## epiP (Leader peptide-processing serine protease), Staphylococcus aureus [A0A0H2XIS6]

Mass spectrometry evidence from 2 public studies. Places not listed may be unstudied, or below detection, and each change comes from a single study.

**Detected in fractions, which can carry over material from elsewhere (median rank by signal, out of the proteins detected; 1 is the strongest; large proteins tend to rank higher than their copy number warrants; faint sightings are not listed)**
- cultured cells, culture medium [#380 of 1400 (1 study)]

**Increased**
- 6 h vs 3 h of growth — secreted proteins from Staphylococcus aureus USA300 LAC cultures grown in TSB — 2.7x (n=4)

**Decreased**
- growth on bovine serum vs growth on BHI — Staphylococcus aureus JE2 (MRSA) cultures grown on agar — 3.2x (n=5)
- growth in milk vs growth on BHI — Staphylococcus aureus JE2 (MRSA) cultures grown on agar — quantified only in BHI (n=5)